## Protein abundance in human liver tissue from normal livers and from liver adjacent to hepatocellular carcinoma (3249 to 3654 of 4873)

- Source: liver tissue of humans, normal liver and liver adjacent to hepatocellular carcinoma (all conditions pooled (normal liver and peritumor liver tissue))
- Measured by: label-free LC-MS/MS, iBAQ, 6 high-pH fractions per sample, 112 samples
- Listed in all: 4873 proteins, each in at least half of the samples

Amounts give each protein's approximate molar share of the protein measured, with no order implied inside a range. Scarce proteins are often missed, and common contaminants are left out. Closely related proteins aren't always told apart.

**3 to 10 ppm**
symbol	protein
AAMP	Angio-associated migratory cell protein
AASDHPPT	L-aminoadipate-semialdehyde dehydrogenase-phosphopantetheinyl transferase
ABCF3	ATP-binding cassette sub-family F member 3
ABHD15	Protein ABHD15
ABHD2	Monoacylglycerol lipase ABHD2
ABHD3	Phospholipase ABHD3
ABI1	Abl interactor 1
ACP5	Tartrate-resistant acid phosphatase type 5
ADA	Adenosine deaminase
ADCK5	Uncharacterized aarF domain-containing protein kinase 5
ADISSP	Adipose-secreted signaling protein
AGFG2	Arf-GAP domain and FG repeat-containing protein 2
AGTRAP	Type-1 angiotensin II receptor-associated protein
AIFM2	Ferroptosis suppressor protein 1
AKAP12	A-kinase anchor protein 12
AMFR	E3 ubiquitin-protein ligase AMFR
ANGPTL3	Angiopoietin-related protein 3
ANO10	Anoctamin-10
APIP	Methylthioribulose-1-phosphate dehydratase
ARHGEF12	Rho guanine nucleotide exchange factor 12
ARIH1	E3 ubiquitin-protein ligase ARIH1
ASCC3	Activating signal cointegrator 1 complex subunit 3
ATG5	Autophagy protein 5
ATOX1	Copper transport protein ATOX1
ATP6AP1	V-type proton ATPase subunit S1
ATXN10	Ataxin-10
BABAM1	BRISC and BRCA1-A complex member 1
BABAM2	BRISC and BRCA1-A complex member 2
BAK1	Bcl-2 homologous antagonist/killer
BCAS2	Pre-mRNA-splicing factor SPF27
BCL2L1	Bcl-2-like protein 1
BROX	BRO1 domain-containing protein BROX
BSDC1	BSD domain-containing protein 1
BTD	Biotinidase
C1RL	Complement C1r subcomponent-like protein
CAD	Multifunctional protein CAD
CCDC25	Coiled-coil domain-containing protein 25
CCNY	Cyclin-Y
CDC5L	Cell division cycle 5-like protein
CDH5	Cadherin-5
CERT1	Ceramide transfer protein
CES3	Carboxylesterase 3
CHERP	Calcium homeostasis endoplasmic reticulum protein
CHORDC1	Cysteine and histidine-rich domain-containing protein 1
CLDN5	Claudin-5
CNN1	Calponin-1
CNOT1	CCR4-NOT transcription complex subunit 1
CNOT7	CCR4-NOT transcription complex subunit 7
CNOT9	CCR4-NOT transcription complex subunit 9
CNTFR	Ciliary neurotrophic factor receptor subunit alpha
COBLL1	Cordon-bleu protein-like 1
COMMD7	COMM domain-containing protein 7
COMMD8	COMM domain-containing protein 8
CPD	Carboxypeptidase D
CPNE8	Copine-8
CPSF6	Cleavage and polyadenylation specificity factor subunit 6
CPSF7	Cleavage and polyadenylation specificity factor subunit 7
CRYZL1	Quinone oxidoreductase-like protein 1
CTPS1	CTP synthase 1
CUL4B	Cullin-4B
CYP1A1	Cytochrome P450 1A1
DDX23	Probable ATP-dependent RNA helicase DDX23
DDX42	ATP-dependent RNA helicase DDX42
DEGS1	Sphingolipid delta(4)-desaturase DES1
DENR	Density-regulated protein
DFFA	DNA fragmentation factor subunit alpha
DHODH	Dihydroorotate dehydrogenase (quinone), mitochondrial
DMD	Dystrophin
DNAJC10	DnaJ homolog subfamily C member 10
DNAJC8	DnaJ homolog subfamily C member 8
DNAJC9	DnaJ homolog subfamily C member 9
DNMT1	DNA (cytosine-5)-methyltransferase 1
DPH5	Diphthine methyl ester synthase
DTYMK	Thymidylate kinase
EBAG9	Receptor-binding cancer antigen expressed on SiSo cells
EBF2	Transcription factor COE2
ECPAS	Proteasome adapter and scaffold protein ECM29
EFEMP2	EGF-containing fibulin-like extracellular matrix protein 2
EFR3A	Protein EFR3 homolog A
ELP3	Elongator complex protein 3
EMILIN3	EMILIN-3
EML1	Echinoderm microtubule-associated protein-like 1
ENDOG	Endonuclease G, mitochondrial
ENPP3	Ectonucleotide pyrophosphatase/phosphodiesterase family member 3
EPB41L3	Band 4.1-like protein 3
EPB41L5	Band 4.1-like protein 5
EPDR1	Mammalian ependymin-related protein 1
EPS15L1	Epidermal growth factor receptor substrate 15-like 1
EPX	Eosinophil peroxidase
ERAP2	Endoplasmic reticulum aminopeptidase 2
ERC1	ELKS/Rab6-interacting/CAST family member 1
ERI3	ERI1 exoribonuclease 3
ERO1B	ERO1-like protein beta
ESRP2	Epithelial splicing regulatory protein 2
EXOC2	Exocyst complex component 2
EXOC3	Exocyst complex component 3
EXOC4	Exocyst complex component 4
EXOC5	Exocyst complex component 5
EXOSC4	Exosome complex component RRP41
EXOSC8	Exosome complex component RRP43
F8A1	40-kDa huntingtin-associated protein
FABP3	Fatty acid-binding protein, heart
FABP5	Fatty acid-binding protein 5
FAM114A2	Protein FAM114A2
FAM136A	Protein FAM136A
FAM210A	Protein FAM210A
FAM98A	Protein FAM98A
FARP2	FERM, ARHGEF and pleckstrin domain-containing protein 2
FARS2	Phenylalanine--tRNA ligase, mitochondrial
FAS	Tumor necrosis factor receptor superfamily member 6
FBXO2	F-box only protein 2
FBXO7	F-box only protein 7
FES	Tyrosine-protein kinase Fes/Fps
FGD4	FYVE, RhoGEF and PH domain-containing protein 4
FGL2	Fibroleukin
FHIP2A	FHF complex subunit HOOK interacting protein 2A
FKBP15	FK506-binding protein 15
FLAD1	FAD synthase
FRK	Tyrosine-protein kinase FRK
FXR2	RNA-binding protein FXR2
GAK	Cyclin-G-associated kinase
GALNS	N-acetylgalactosamine-6-sulfatase
GALNT1	Polypeptide N-acetylgalactosaminyltransferase 1
GBF1	Golgi-specific brefeldin A-resistance guanine nucleotide exchange factor 1
GDAP1	Ganglioside-induced differentiation-associated protein 1
GET4	Golgi to ER traffic protein 4 homolog
GLS	Glutaminase kidney isoform, mitochondrial
GLYR1	Cytokine-like nuclear factor N-PAC
GM2A	Ganglioside GM2 activator
GMPS	GMP synthase [glutamine-hydrolyzing]
GOLGA3	Golgin subfamily A member 3
GOLGA5	Golgin subfamily A member 5
GOLM1	Golgi membrane protein 1
GON7	EKC/KEOPS complex subunit GON7
GOSR1	Golgi SNAP receptor complex member 1
GP1BB	Platelet glycoprotein Ib beta chain
GPM6A	Neuronal membrane glycoprotein M6-a
GPRC5C	G-protein coupled receptor family C group 5 member C
GRAMD4	GRAM domain-containing protein 4
GRN	Progranulin
HAX1	HCLS1-associated protein X-1
HBS1L	HBS1-like protein
HDAC2	Histone deacetylase 2
HEPACAM	Hepatic and glial cell adhesion molecule
HERC4	Probable E3 ubiquitin-protein ligase HERC4
HERC6	Probable E3 ubiquitin-protein ligase HERC6
HGH1	Protein HGH1 homolog
HIP1R	Huntingtin-interacting protein 1-related protein
HLA-E	HLA class I histocompatibility antigen, alpha chain E
HSCB	Iron-sulfur cluster co-chaperone protein HscB
HSPA13	Heat shock 70 kDa protein 13
HSPA4L	Heat shock 70 kDa protein 4L
HTRA2	Serine protease HTRA2, mitochondrial
IFI35	Interferon-induced 35 kDa protein
IGHV3-33	Immunoglobulin heavy variable 3-33
IGLV1-47	Immunoglobulin lambda variable 1-47
INPP5K	Inositol polyphosphate 5-phosphatase K
ITGAL	Integrin alpha-L
ITPA	Inosine triphosphate pyrophosphatase
LARS2	Leucine--tRNA ligase, mitochondrial
LILRB5	Leukocyte immunoglobulin-like receptor subfamily B member 5
LONP2	Lon protease homolog 2, peroxisomal
LPCAT2	Lysophosphatidylcholine acyltransferase 2
LRRC25	Leucine-rich repeat-containing protein 25
LRRFIP2	Leucine-rich repeat flightless-interacting protein 2
MAP2K4	Dual specificity mitogen-activated protein kinase kinase 4
MAP7	Ensconsin
MASP1	Mannan-binding lectin serine protease 1
MAVS	Mitochondrial antiviral-signaling protein
MCMBP	Mini-chromosome maintenance complex-binding protein
MEST	Mesoderm-specific transcript homolog protein
MFF	Mitochondrial fission factor
MFSD1	Lysosomal dipeptide transporter MFSD1
MLST8	Target of rapamycin complex subunit LST8
MLX	Max-like protein X
MMP9	Matrix metalloproteinase-9
MNDA	Myeloid cell nuclear differentiation antigen
MOCS3	Adenylyltransferase and sulfurtransferase MOCS3
MON2	Protein MON2 homolog
MPDZ	Multiple PDZ domain protein
MPZL1	Myelin protein zero-like protein 1
MRPL18	Large ribosomal subunit protein uL18m
MRPL19	Large ribosomal subunit protein bL19m
MRPL38	Large ribosomal subunit protein mL38
MRPL43	Large ribosomal subunit protein mL43
MRPL49	Large ribosomal subunit protein mL49
MRPS34	Small ribosomal subunit protein mS34
MRPS9	Small ribosomal subunit protein uS9m
MRTO4	mRNA turnover protein 4 homolog
MSR1	Macrophage scavenger receptor types I and II
MTMR10	Myotubularin-related protein 10
MTOR	Serine/threonine-protein kinase mTOR
MTPAP	Poly(A) RNA polymerase, mitochondrial
MTX3	Metaxin-3
MUL1	Mitochondrial ubiquitin ligase activator of NFKB 1
MYBBP1A	Myb-binding protein 1A
MYD88	Myeloid differentiation primary response protein MyD88
MYO1F	Unconventional myosin-If
MYO7A	Unconventional myosin-VIIa
MYORG	Myogenesis-regulating glycosidase
NAA50	N-alpha-acetyltransferase 50
NDUFAF1	Complex I intermediate-associated protein 30, mitochondrial
NDUFAF7	Protein arginine methyltransferase NDUFAF7, mitochondrial
NECAP1	Adaptin ear-binding coat-associated protein 1
NECAP2	Adaptin ear-binding coat-associated protein 2
NEK7	Serine/threonine-protein kinase Nek7
NEU1	Sialidase-1
NOL3	Nucleolar protein 3
NRDC	Nardilysin
NRM	Nurim
NUBP2	Cytosolic Fe-S cluster assembly factor NUBP2
NUDT12	NAD-capped RNA hydrolase NUDT12
NUDT8	Mitochondrial coenzyme A diphosphatase NUDT8
NUDT9	ADP-ribose pyrophosphatase, mitochondrial
NUP160	Nuclear pore complex protein Nup160
NUP43	Nucleoporin Nup43
NUP54	Nucleoporin p54
NUP88	Nuclear pore complex protein Nup88
NUP98	Nuclear pore complex protein Nup98-Nup96
OGFR	Opioid growth factor receptor
OPTN	Optineurin
P2RX4	P2X purinoceptor 4
PALMD	Palmdelphin
PANK4	4'-phosphopantetheine phosphatase
PARP14	Protein mono-ADP-ribosyltransferase PARP14
PARVB	Beta-parvin
PAWR	PRKC apoptosis WT1 regulator protein
PEX10	Peroxisome biogenesis factor 10
PFDN5	Prefoldin subunit 5
PFN2	Profilin-2
PI4K2A	Phosphatidylinositol 4-kinase type 2-alpha
PI4KA	Phosphatidylinositol 4-kinase alpha
PIGK	GPI-anchor transamidase
PIGS	GPI-anchor transamidase component PIGS
PIGT	GPI-anchor transamidase component PIGT
PIGU	GPI-anchor transamidase component PIGU
PISD	Phosphatidylserine decarboxylase proenzyme, mitochondrial
PLEK	Pleckstrin
PLEKHA7	Pleckstrin homology domain-containing family A member 7
PLPP1	Phospholipid phosphatase 1
POGLUT3	Protein O-glucosyltransferase 3
POLR2B	DNA-directed RNA polymerase II subunit RPB2
POLR2C	DNA-directed RNA polymerase II subunit RPB3
POLR2L	DNA-directed RNA polymerases I, II, and III subunit RPABC5
PPFIBP1	Liprin-beta-1
PPFIBP2	Liprin-beta-2
PPIG	Peptidyl-prolyl cis-trans isomerase G
PPM1G	Protein phosphatase 1G
PPME1	Protein phosphatase methylesterase 1
PPOX	Protoporphyrinogen oxidase
PRPF6	Pre-mRNA-processing factor 6
PSME3	Proteasome activator complex subunit 3
PTGS1	Prostaglandin G/H synthase 1
PTK2	Focal adhesion kinase 1
PTPN23	Tyrosine-protein phosphatase non-receptor type 23
PTPRF	Receptor-type tyrosine-protein phosphatase F
QPCTL	Glutaminyl-peptide cyclotransferase-like protein
QTRT1	Queuine tRNA-ribosyltransferase catalytic subunit 1
RAB12	Ras-related protein Rab-12
RAB3GAP1	Rab3 GTPase-activating protein catalytic subunit
RAB4B	Ras-related protein Rab-4B
RAD50	DNA repair protein RAD50
RANBP2	E3 SUMO-protein ligase RanBP2
RANBP3	Ran-binding protein 3
RAPH1	Ras-associated and pleckstrin homology domains-containing protein 1
RBM39	RNA-binding protein 39
RCC2	Protein RCC2
RCN3	Reticulocalbin-3
RFT1	Man(5)GlcNAc(2)-PP-dolichol translocation protein RFT1
RIC8A	Chaperone Ric-8A
RILP	Rab-interacting lysosomal protein
RING1	E3 ubiquitin-protein ligase RING1
RIPK1	Receptor-interacting serine/threonine-protein kinase 1
RNASE3	Eosinophil cationic protein
RNF185	E3 ubiquitin-protein ligase RNF185
RNF40	E3 ubiquitin-protein ligase BRE1B
ROCK1	Rho-associated protein kinase 1
ROCK2	Rho-associated protein kinase 2
RPA2	Replication protein A 32 kDa subunit
RUFY1	RUN and FYVE domain-containing protein 1
RXRA	Retinoic acid receptor RXR-alpha
S100P	Protein S100-P
SART3	Spliceosome associated factor 3, U4/U6 recycling protein
SDC2	Syndecan-2
SERINC1	Serine incorporator 1
SERPINA7	Thyroxine-binding globulin
SF3B4	Splicing factor 3B subunit 4
SFT2D3	Vesicle transport protein SFT2C
SH3GL1	Endophilin-A2
SH3GLB1	Endophilin-B1
SIL1	Nucleotide exchange factor SIL1
SIRPA/SIRPB1	Tyrosine-protein phosphatase non-receptor type substrate 1
SLC25A12	Electrogenic aspartate/glutamate antiporter SLC25A12, mitochondrial
SLC25A25	Mitochondrial adenyl nucleotide antiporter SLC25A25
SLC27A1	Long-chain fatty acid transport protein 1
SLC2A8	Solute carrier family 2, facilitated glucose transporter member 8
SLC35B1	Solute carrier family 35 member B1
SLC35B2	Adenosine 3'-phospho 5'-phosphosulfate transporter 1
SLC35E1	Solute carrier family 35 member E1
SLC44A2	Choline transporter-like protein 2
SLC9A9	Sodium/hydrogen exchanger 9
SLC9B2	Sodium/hydrogen exchanger 9B2
SLK	STE20-like serine/threonine-protein kinase
SMARCE1	SWI/SNF-related matrix-associated actin-dependent regulator of chromatin subfamily E member 1
SMIM12	Small integral membrane protein 12
SNX12	Sorting nexin-12
SNX4	Sorting nexin-4
SNX8	Sorting nexin-8
SORBS3	Vinexin
SPARC	SPARC
STAU1	Double-stranded RNA-binding protein Staufen homolog 1
STS	Steryl-sulfatase
SUGCT	Succinyl-CoA:glutarate CoA-transferase
SUPT16H	FACT complex subunit SPT16
TBK1	Serine/threonine-protein kinase TBK1
TDO2	Tryptophan 2,3-dioxygenase
THBS1	Thrombospondin-1
THUMPD1	THUMP domain-containing protein 1
TJP2	Tight junction protein 2
TMEM143	Transmembrane protein 143
TMEM175	Endosomal/lysosomal proton channel TMEM175
TMEM176A	Transmembrane protein 176A
TMLHE	Trimethyllysine dioxygenase, mitochondrial
TMPO	Lamina-associated polypeptide 2, isoform alpha
TNFAIP8L1	Tumor necrosis factor alpha-induced protein 8-like protein 1
TOM1L1	TOM1-like protein 1
TPD52L1	Tumor protein D53
TPRKB	EKC/KEOPS complex subunit TPRKB
TPST2	Protein-tyrosine sulfotransferase 2
TRA2A	Transformer-2 protein homolog alpha
TRAPPC4	Trafficking protein particle complex subunit 4
TRAPPC5	Trafficking protein particle complex subunit 5
TSNAX	Translin-associated protein X
TSPAN7	Tetraspanin-7
TUBB4A	Tubulin beta-4A chain
TVP23B	Golgi apparatus membrane protein TVP23 homolog B
UBA2	SUMO-activating enzyme subunit 2
UBE2H	Ubiquitin-conjugating enzyme E2 H
UBE2Z	Ubiquitin-conjugating enzyme E2 Z
UBE3A	Ubiquitin-protein ligase E3A
UCHL1	Ubiquitin carboxyl-terminal hydrolase isozyme L1
UGT2A1	UDP-glucuronosyltransferase 2A1
UQCC2	Ubiquinol-cytochrome c reductase complex assembly factor 2
USP10	Ubiquitin carboxyl-terminal hydrolase 10
USP39	Ubiquitin carboxyl-terminal hydrolase 39
VBP1	Prefoldin subunit 3
VPS16	Vacuolar protein sorting-associated protein 16 homolog
VPS18	Vacuolar protein sorting-associated protein 18 homolog
VPS33A	Vacuolar protein sorting-associated protein 33A
VPS33B	Vacuolar protein sorting-associated protein 33B
VPS36	Vacuolar protein-sorting-associated protein 36
VPS45	Vacuolar protein sorting-associated protein 45
VPS4A	Vacuolar protein sorting-associated protein 4A
VWF	von Willebrand factor
WASF2	Actin-binding protein WASF2
WDR11	WD repeat-containing protein 11
WDR18	WD repeat-containing protein 18
WDR26	WD repeat-containing protein 26
WDR82	WD repeat-containing protein 82
XPOT	Exportin-T
YTHDF3	YTH domain-containing family protein 3
ZBTB8OS	Protein archease
ZC3H15	Zinc finger CCCH domain-containing protein 15
ZNRD2	Protein ZNRD2

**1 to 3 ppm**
symbol	description
ATG7	Ubiquitin-like modifier-activating enzyme ATG7
B3GAT3	Galactosylgalactosylxylosylprotein 3-beta-glucuronosyltransferase 3
CASP8	Caspase-8
COPS8	COP9 signalosome complex subunit 8
CYBRD1	Plasma membrane ascorbate-dependent reductase CYBRD1
DBN1	Drebrin
ECSIT	Evolutionarily conserved signaling intermediate in Toll pathway, mitochondrial
FKBP9	Peptidyl-prolyl cis-trans isomerase FKBP9
FNDC3B	Fibronectin type III domain-containing protein 3B
GAPVD1	GTPase-activating protein and VPS9 domain-containing protein 1
GATD1	Glutamine amidotransferase-like class 1 domain-containing protein 1
GIMAP7	GTPase IMAP family member 7
GSTM2	Glutathione S-transferase Mu 2
HOOK3	Protein Hook homolog 3
IGFALS	Insulin-like growth factor-binding protein complex acid labile subunit
KBTBD7/KBTBD6	Kelch repeat and BTB domain-containing protein 7
MCAM	Cell surface glycoprotein MUC18
MRE11	Double-strand break repair protein MRE11
MRPS24	Small ribosomal subunit protein uS3m
MRPS35	Small ribosomal subunit protein mS35
NCAM1	Neural cell adhesion molecule 1
NMD3	60S ribosomal export protein NMD3
NPL	N-acetylneuraminate lyase
NT5C3A	Cytosolic 5'-nucleotidase 3A
OGT	UDP-N-acetylglucosamine--peptide N-acetylglucosaminyltransferase 110 kDa subunit
PAIP2	Polyadenylate-binding protein-interacting protein 2
PELO	Protein pelota homolog
PGGT1B	Geranylgeranyl transferase type-1 subunit beta
PGPEP1	Pyroglutamyl-peptidase 1
PLIN5	Perilipin-5
PPP2R1B	Serine/threonine-protein phosphatase 2A 65 kDa regulatory subunit A beta isoform
PPP2R5E	Serine/threonine-protein phosphatase 2A 56 kDa regulatory subunit epsilon isoform
PSMG2	Proteasome assembly chaperone 2
RRM2B	Ribonucleoside-diphosphate reductase subunit M2 B
SF1	Splicing factor 1
STK4	Serine/threonine-protein kinase 4
TBL3	Transducin beta-like protein 3
TNFAIP8	Tumor necrosis factor alpha-induced protein 8
TPK1	Thiamine pyrophosphokinase 1
UQCC1	Ubiquinol-cytochrome c reductase complex assembly factor 1
VASN	Vasorin
YAP1	Transcriptional coactivator YAP1